== SAOUHSC_01024 (Uncharacterized protein) in Staphylococcus aureus ==

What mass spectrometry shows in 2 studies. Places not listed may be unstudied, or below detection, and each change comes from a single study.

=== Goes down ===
  pknB deletion vs wild type — Staphylococcus aureus cultures exposed to acidic DMEM — 1.5-fold (n=4)
  monensin-resistant mutant 2 vs susceptible parent strain — Staphylococcus aureus USA300 JE2 strains grown in Mueller-Hinton broth — 7.7-fold (n=2)
  monensin-resistant mutant 3 vs susceptible parent strain — Staphylococcus aureus USA300 JE2 strains grown in Mueller-Hinton broth — 1.9-fold (n=2)
  monensin-resistant mutant 4 vs susceptible parent strain — Staphylococcus aureus USA300 JE2 strains grown in Mueller-Hinton broth — 11-fold (n=2)